== lptA 1-acyl-sn-glycerol-3-phosphate acyltransferase, Pseudomonas aeruginosa ==

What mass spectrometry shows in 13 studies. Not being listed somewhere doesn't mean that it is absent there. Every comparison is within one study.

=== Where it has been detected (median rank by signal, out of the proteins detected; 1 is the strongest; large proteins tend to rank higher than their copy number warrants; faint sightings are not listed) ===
cultured cells	rank 510 of 2800 (11 studies, middle half 430 to 1500)
cultured cells (Pseudomonas aeruginosa with Pseudomonas phage WCHPA-P1)	rank 1000 of 3400 (1 study)
pellicle biofilm	rank 890 of 1800 (1 study)
cultured cells (Pseudomonas aeruginosa with Pseudomonas phage phiKZ)	rank 1300 of 3000 (2 studies, 1100 to 1500)
intracellular in epithelial cells (Pseudomonas aeruginosa with Homo sapiens)	rank 2100 of 4200 (1 study)

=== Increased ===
carbenicillin (4 h) vs untreated 4 h control, in Pseudomonas aeruginosa clinical isolate LESB58 grown in cation-adjusted Mueller-Hinton broth: 1.7× (n=4)